Sus scrofa protein disulfide-isomerase A4 precursor (NP_001254763)

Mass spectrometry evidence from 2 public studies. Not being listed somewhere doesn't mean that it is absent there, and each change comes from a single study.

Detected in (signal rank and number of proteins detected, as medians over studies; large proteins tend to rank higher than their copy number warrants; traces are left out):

  liver [rank 86 of 1500 (1 study)]
  adenohypophysis [rank 130 of 2600 (1 study)]

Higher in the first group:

  GHR knockout vs wild type — adenohypophysis of 6-month-old pigs — 1.6x (n=4)